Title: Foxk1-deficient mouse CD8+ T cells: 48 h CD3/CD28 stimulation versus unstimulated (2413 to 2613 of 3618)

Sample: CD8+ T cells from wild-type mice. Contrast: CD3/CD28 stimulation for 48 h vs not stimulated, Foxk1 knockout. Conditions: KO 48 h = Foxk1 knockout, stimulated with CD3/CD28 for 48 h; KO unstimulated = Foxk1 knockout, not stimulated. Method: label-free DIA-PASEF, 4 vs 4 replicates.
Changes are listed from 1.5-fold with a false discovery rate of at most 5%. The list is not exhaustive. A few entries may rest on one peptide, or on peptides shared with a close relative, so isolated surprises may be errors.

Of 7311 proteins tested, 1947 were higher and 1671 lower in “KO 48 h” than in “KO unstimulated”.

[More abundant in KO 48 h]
Ssna1 (Microtubule nucleation factor SSNA1): 1.9x, 4/4 agree; Glcci1 (Glucocorticoid-induced transcript 1 protein): 1.9x, 4/4 agree; H2-T23 (H-2 class I histocompatibility antigen, D-37 alpha chain): 1.9x, 4/4 agree; Chrac1 (Chromatin accessibility complex protein 1): 1.9x, 4/4 agree; Ankle2 (Ankyrin repeat and LEM domain-containing protein 2): 1.9x, 4/4 agree; Slc50a1 (Sugar transporter SWEET1): 1.9x, 3/3 agree; Atxn1 (Ataxin-1): 1.9x, 4/4 agree; Cyp20a1 (Cytochrome P450 20A1): 1.9x, 4/4 agree; Pdcd2 (Programmed cell death 2): 1.9x, 4/4 agree; Nsun4 (5-cytosine rRNA methyltransferase NSUN4): 1.9x, 4/4 agree; Mrpl1 (Large ribosomal subunit protein uL1m): 1.9x, 4/4 agree; Eif4g2 (Eukaryotic translation initiation factor 4 gamma 2): 1.9x, 4/4 agree; Wdr90 (WD repeat-containing protein 90): 1.9x, 4/4 agree; Srfbp1 (Serum response factor-binding protein 1): 1.9x, 4/4 agree; Keap1 (Kelch-like ECH-associated protein 1): 1.9x, 4/4 agree; Sh3bp2 (SH3 domain-binding protein 2): 1.9x, 4/4 agree; Eprs1 (Bifunctional glutamate/proline--tRNA ligase): 1.9x, 4/4 agree; Uba52 (Ubiquitin-ribosomal protein eL40 fusion protein): 1.9x, 4/4 agree; Ascc2 (Activating signal cointegrator 1 complex subunit 2): 1.9x, 4/4 agree; Orc4 (Origin recognition complex subunit 4): 1.9x, 4/4 agree.
Xpot (Exportin-T): 1.9x, 4/4 agree; Chd1 (Chromodomain-helicase-DNA-binding protein 1): 1.9x, 4/4 agree; Mrpl32 (Large ribosomal subunit protein bL32m): 1.9x, 4/4 agree; Birc3 (Baculoviral IAP repeat-containing protein 3): 1.9x, 4/4 agree; Mdn1 (Midasin): 1.9x, 4/4 agree; Alad (Delta-aminolevulinic acid dehydratase): 1.9x, 4/4 agree; Rps24 (Small ribosomal subunit protein eS24): 1.9x, 4/4 agree; Mettl15 (12S rRNA N(4)-cytidine methyltransferase METTL15): 1.9x, 4/4 agree; Slirp (SRA stem-loop-interacting RNA-binding protein, mitochondrial): 1.9x, 4/4 agree; Dctpp1 (dCTP pyrophosphatase 1): 1.9x, 4/4 agree; Haus5 (HAUS augmin-like complex subunit 5): 1.9x, 4/4 agree; Ube2b (Ubiquitin-conjugating enzyme E2 B): 1.9x, 4/4 agree; Fam210a (Protein FAM210A): 1.9x, 4/4 agree; Mterf3 (Transcription termination factor 3, mitochondrial): 1.9x, 4/4 agree; Pex1 (Peroxisomal ATPase PEX1): 1.9x, 4/4 agree; Rpl5 (Large ribosomal subunit protein uL18): 1.9x, 4/4 agree; Rmdn3 (Regulator of microtubule dynamics protein 3): 1.9x, 4/4 agree; Ice1 (Little elongation complex subunit 1): 1.9x, 4/4 agree; Ero1a (ERO1-like protein alpha): 1.9x, 4/4 agree; Gde1 (Glycerophosphodiester phosphodiesterase 1): 1.9x, 4/4 agree.
Rps3a (Small ribosomal subunit protein eS1): 1.9x, 4/4 agree; Dnaaf10 (Dynein axonemal assembly factor 10): 1.9x, 4/4 agree; Timm50 (Mitochondrial import inner membrane translocase subunit TIM50): 1.9x, 4/4 agree; Mrpl54 (Large ribosomal subunit protein mL54): 1.9x, 4/4 agree; Eif2b2 (Translation initiation factor eIF2B subunit beta): 1.9x, 4/4 agree; Ankrd27 (Ankyrin repeat domain-containing protein 27): 1.9x, 4/4 agree; Ampd2 (AMP deaminase 2): 1.9x, 4/4 agree; Stk11 (Serine/threonine-protein kinase STK11): 1.9x, 4/4 agree; Lrrc57 (Leucine-rich repeat-containing protein 57): 1.9x, 4/4 agree; Ddx54 (ATP-dependent RNA helicase DDX54): 1.9x, 4/4 agree; Gng12 (Guanine nucleotide-binding protein G(I)/G(S)/G(O) subunit gamma-12): 1.9x, 4/4 agree; Scrib (Protein scribble homolog): 1.9x, 4/4 agree; Clpx (ATP-dependent clpX-like chaperone, mitochondrial): 1.9x, 4/4 agree; Bzw1 (eIF5-mimic protein 2): 1.9x, 4/4 agree; Abt1 (Activator of basal transcription 1): 1.9x, 4/4 agree; Reep5 (Receptor expression-enhancing protein): 1.9x, 4/4 agree; Jpt2 (Jupiter microtubule associated homolog 2): 1.9x, 4/4 agree; Cdk17 (Cyclin-dependent kinase 17): 1.9x, 4/4 agree; Rps7 (Small ribosomal subunit protein eS7): 1.9x, 4/4 agree; Xpo5 (Exportin-5): 1.9x, 4/4 agree.
Npat (Protein NPAT): 1.9x, 4/4 agree; Tsr3 (18S rRNA aminocarboxypropyltransferase): 1.9x, 3/3 agree; Txndc5 (Thioredoxin domain-containing protein 5): 1.9x, 4/4 agree; Ccnh (Cyclin-H): 1.9x, 4/4 agree; Per1 (Period circadian protein homolog 1): 1.9x, 4/4 agree; Mrps31 (Small ribosomal subunit protein mS31): 1.9x, 4/4 agree; Nat10 (RNA cytidine acetyltransferase): 1.9x, 4/4 agree; Sec24a (Protein transport protein Sec24A): 1.9x, 4/4 agree; Ddx18 (ATP-dependent RNA helicase DDX18): 1.9x, 4/4 agree; Eif2b5 (Translation initiation factor eIF2B subunit epsilon): 1.9x, 4/4 agree; Mrps34 (Small ribosomal subunit protein mS34): 1.9x, 4/4 agree; Dync1li2 (Cytoplasmic dynein 1 light intermediate chain 2): 1.9x, 4/4 agree; Pitpnb (Phosphatidylinositol transfer protein beta isoform): 1.9x, 4/4 agree; Ccdc97 (Coiled-coil domain-containing protein 97): 1.9x, 4/4 agree; Peak1 (Inactive tyrosine-protein kinase PEAK1): 1.9x, 4/4 agree; Rrs1 (Ribosome biogenesis regulatory protein homolog): 1.9x, 4/4 agree; Dnajc2 (DnaJ homolog subfamily C member 2): 1.9x, 4/4 agree; Trim25 (E3 ubiquitin/ISG15 ligase TRIM25): 1.9x, 4/4 agree; Shmt2 (Serine hydroxymethyltransferase, mitochondrial): 1.9x, 4/4 agree; Fbxl6 (F-box/LRR-repeat protein 6): 1.9x, 4/4 agree.
Pih1d1 (PIH1 domain-containing protein 1): 1.9x, 4/4 agree; Gtpbp10 (GTP-binding protein 10): 1.9x, 4/4 agree; Itga6 (Integrin alpha-6): 1.8x, 4/4 agree; Aars2 (Alanine--tRNA ligase, mitochondrial): 1.8x, 4/4 agree; Fam3a (Protein FAM3A): 1.8x, 4/4 agree; Rps20 (Small ribosomal subunit protein uS10): 1.8x, 4/4 agree; Lactb2 (Endoribonuclease LACTB2): 1.8x, 4/4 agree; Pwp1 (Periodic tryptophan protein 1 homolog): 1.8x, 4/4 agree; Znf598 (E3 ubiquitin-protein ligase ZNF598): 1.8x, 4/4 agree; Nol10 (Nucleolar protein 10): 1.8x, 4/4 agree; Rpl10 (Large ribosomal subunit protein uL16): 1.8x, 4/4 agree; Eif1ad (Probable RNA-binding protein EIF1AD): 1.8x, 4/4 agree; Flcn (Folliculin): 1.8x, 4/4 agree; Mrpl43 (Mitochondrial ribosomal protein L43): 1.8x, 4/4 agree; Mak16 (Protein MAK16 homolog): 1.8x, 4/4 agree; Mbip (MAP3K12-binding inhibitory protein 1): 1.8x, 4/4 agree; Proser1 (Proline and serine-rich protein 1): 1.8x, 4/4 agree; Apc (Adenomatous polyposis coli protein): 1.8x, 4/4 agree; Ankrd39 (Ankyrin repeat domain-containing protein 39): 1.8x, 4/4 agree; Q149G0 (UPF0561 protein C2orf68 homolog): 1.8x, 4/4 agree.

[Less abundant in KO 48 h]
Tmem134 (Transmembrane protein 134): 1.9x, 3/3 agree; Slc30a7 (Zinc transporter 7): 1.9x, 4/4 agree; Fis1 (Mitochondrial fission 1 protein): 1.9x, 4/4 agree; Ccdc91 (Coiled-coil domain-containing protein 91): 1.9x, 4/4 agree; Mri1 (Methylthioribose-1-phosphate isomerase): 1.9x, 4/4 agree; Mob2 (MOB kinase activator 2): 1.9x, 4/4 agree; Dpysl2 (Dihydropyrimidinase-related protein 2): 1.9x, 4/4 agree; Ptk2b (non-specific protein-tyrosine kinase): 1.9x, 4/4 agree; Ppm1b (protein-serine/threonine phosphatase): 1.9x, 4/4 agree; Mycbp (c-Myc-binding protein): 1.9x, 3/3 agree; Skap2 (Src kinase-associated phosphoprotein 2): 1.9x, 4/4 agree; Ccdc92 (Coiled-coil domain-containing protein 92): 1.9x, 4/4 agree; Maf1 (Repressor of RNA polymerase III transcription MAF1 homolog): 1.9x, 4/4 agree; Atad2b (ATPase family, AAA domain containing 2B): 1.9x, 4/4 agree; Ets1 (Protein C-ets-1): 1.9x, 4/4 agree; Rab6b (Ras-related protein Rab-6B): 1.9x, 4/4 agree; Nr3c1 (Glucocorticoid receptor): 1.9x, 4/4 agree; Tpm3-rs7 (Tropomyosin 3, related sequence 7): 1.9x, 4/4 agree; Dolpp1 (Dolichyldiphosphatase 1): 1.9x, 4/4 agree; Entpd5 (Ectonucleoside triphosphate diphosphohydrolase 5): 1.9x, 4/4 agree; Foxj2 (Forkhead box protein J2): 1.9x, 3/3 agree; Sod1 (Superoxide dismutase [Cu-Zn]): 1.9x, 4/4 agree; Gimap3 (GTPase IMAP family member 3): 1.9x, 4/4 agree; Sts (Steryl-sulfatase): 1.9x, 4/4 agree; Rbm14 (RNA-binding protein 14): 1.9x, 4/4 agree; Cdc42 (Cell division control protein 42 homolog): 1.9x, 4/4 agree; Ahnak (AHNAK nucleoprotein (desmoyokin)): 1.8x, 4/4 agree.
Esd (S-formylglutathione hydrolase): 1.8x, 4/4 agree; Ndufb3 (NADH dehydrogenase [ubiquinone] 1 beta subcomplex subunit 3): 1.8x, 4/4 agree; Emsy (BRCA2-interacting transcriptional repressor EMSY): 1.8x, 4/4 agree; Dnajb1 (DnaJ homolog subfamily B member 1): 1.8x, 4/4 agree; St6gal1 (Beta-galactoside alpha-2,6-sialyltransferase 1): 1.8x, 4/4 agree; Mroh1 (Maestro heat-like repeat-containing protein family member 1): 1.8x, 4/4 agree; Fam234a (Protein FAM234A): 1.8x, 4/4 agree; Kmt5c (Histone-lysine N-methyltransferase KMT5C): 1.8x, 4/4 agree; Bcl7a (B-cell CLL/lymphoma 7 protein family member A): 1.8x, 4/4 agree; Ehd1 (EH domain-containing protein 1): 1.8x, 4/4 agree; Lgals1 (Galectin-1): 1.8x, 4/4 agree; Accs (1-aminocyclopropane-1-carboxylate synthase-like protein 1): 1.8x, 3/3 agree; B2m (Beta-2-microglobulin): 1.8x, 4/4 agree; Zfp869 (Zinc finger protein 869): 1.8x, 4/4 agree; Hdgf (Hepatoma-derived growth factor): 1.8x, 4/4 agree; Wdr81 (WD repeat-containing protein 81): 1.8x, 4/4 agree; Tln1 (Talin-1): 1.8x, 4/4 agree; Acad8 (Isobutyryl-CoA dehydrogenase, mitochondrial): 1.8x, 4/4 agree; Card11 (Caspase recruitment domain-containing protein 11): 1.8x, 4/4 agree; Fxn (Frataxin, mitochondrial): 1.8x, 4/4 agree; Itpr1 (Inositol 1,4,5-trisphosphate-gated calcium channel ITPR1): 1.8x, 4/4 agree; Cd74 (H-2 class II histocompatibility antigen gamma chain): 1.8x, 4/4 agree; Borcs6 (BLOC-1-related complex subunit 6): 1.8x, 4/4 agree; Iqgap1 (Ras GTPase-activating-like protein IQGAP1): 1.8x, 4/4 agree; Rimoc1 (RAB7A-interacting MON1-CCZ1 complex subunit 1): 1.8x, 4/4 agree; Napg (Gamma-soluble NSF attachment protein): 1.8x, 4/4 agree; Spryd4 (SPRY domain-containing protein 4): 1.8x, 4/4 agree.
Mob3a (MOB kinase activator 3A): 1.8x, 4/4 agree; Bpgm (Bisphosphoglycerate mutase): 1.8x, 4/4 agree; Pld3 (5'-3' exonuclease PLD3): 1.8x, 4/4 agree; Saysd1 (SAYSvFN domain-containing protein 1): 1.8x, 4/4 agree; Tpm3 (Tropomyosin 3, gamma): 1.8x, 4/4 agree; Casp8 (Caspase-8): 1.8x, 4/4 agree; Snrk (SNF-related serine/threonine-protein kinase): 1.8x, 2/2 agree; Wars2 (Tryptophan--tRNA ligase, mitochondrial): 1.8x, 4/4 agree; Pccb (Propionyl-CoA carboxylase beta chain, mitochondrial): 1.8x, 4/4 agree; Cyth1 (Cytohesin-1): 1.8x, 4/4 agree; Trim21 (RING-type E3 ubiquitin transferase): 1.8x, 4/4 agree; Csnk1g2 (Casein kinase I isoform gamma-2): 1.8x, 2/2 agree; Atp6v0d1 (V-type proton ATPase subunit d 1): 1.8x, 4/4 agree; Capza1 (F-actin-capping protein subunit alpha): 1.8x, 4/4 agree; Pot1b (Protection of telomeres protein 1): 1.8x, 2/2 agree; Mettl14 (N(6)-adenosine-methyltransferase non-catalytic subunit METTL14): 1.8x, 4/4 agree; Mccc1 (Methylcrotonoyl-CoA carboxylase subunit alpha, mitochondrial): 1.8x, 4/4 agree; Hmgcl (Hydroxymethylglutaryl-CoA lyase, mitochondrial): 1.8x, 4/4 agree; Gpatch11 (G patch domain-containing protein 11): 1.8x, 4/4 agree; Strn3 (Striatin-3): 1.8x, 4/4 agree; Slc30a5 (Proton-coupled zinc antiporter SLC30A5): 1.8x, 4/4 agree; Asap1 (Arf-GAP with SH3 domain, ANK repeat and PH domain-containing protein 1): 1.8x, 4/4 agree; Cic (Protein capicua homolog): 1.8x, 4/4 agree; Smpd2 (Sphingomyelin phosphodiesterase 2): 1.8x, 4/4 agree; Top2b (DNA topoisomerase 2-beta): 1.8x, 4/4 agree; Cyld (Ubiquitin carboxyl-terminal hydrolase CYLD): 1.8x, 4/4 agree; Limd2 (LIM domain-containing protein 2): 1.8x, 4/4 agree.
Stk24 (Serine/threonine-protein kinase 24): 1.8x, 4/4 agree; Taf4 (TATA-box binding protein associated factor 4): 1.8x, 4/4 agree; Nsf (Vesicle-fusing ATPase): 1.8x, 4/4 agree; Brd4 (Bromodomain-containing protein 4): 1.8x, 4/4 agree; Arsb (Arylsulfatase B): 1.8x, 4/4 agree; Dctn2 (Dynactin subunit 2): 1.8x, 4/4 agree; Dapp1 (Dual adapter for phosphotyrosine and 3-phosphotyrosine and 3-phosphoinositide): 1.8x, 4/4 agree; 2310061I04Rik (RIKEN cDNA 2310061I04 gene): 1.8x, 2/2 agree; Elmo1 (Engulfment and cell motility protein 1): 1.8x, 4/4 agree; Sh2d1a (SH2 domain-containing protein 1A): 1.8x, 4/4 agree; Q80WR5 (UPF0688 protein C1orf174 homolog): 1.8x, 4/4 agree; Tsnax (Translin-associated protein X): 1.8x, 4/4 agree; Man2c1 (Alpha-mannosidase 2C1): 1.8x, 4/4 agree; Rsrc1 (Serine/Arginine-related protein 53): 1.8x, 4/4 agree; Usf2 (Upstream stimulatory factor 2): 1.8x, 4/4 agree; Kiaa0319l (Dyslexia-associated protein KIAA0319-like protein): 1.8x, 3/3 agree; Uimc1 (BRCA1-A complex subunit RAP80): 1.8x, 4/4 agree; Lime1 (Lck-interacting transmembrane adapter 1): 1.8x, 4/4 agree; Dcps (m7GpppX diphosphatase): 1.8x, 4/4 agree; Arf5 (ADP-ribosylation factor 5): 1.8x, 4/4 agree.